## LysM-repeat protein (BT_0577) in Bacteroides thetaiotaomicron

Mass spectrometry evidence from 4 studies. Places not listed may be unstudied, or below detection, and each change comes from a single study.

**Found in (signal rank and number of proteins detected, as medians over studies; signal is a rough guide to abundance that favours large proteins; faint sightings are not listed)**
* cultured cells  rank 920 of 1900 (4 studies, 710 to 940)
* cultured cells (Bacteroides thetaiotaomicron with Agathobacter rectalis)  rank 970 of 2000 (1 study)

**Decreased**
* mucin vs glucose as sole carbon source [Bacteroides thetaiotaomicron VPI-5482 cultures in minimal medium]: 1.7-fold (n=3)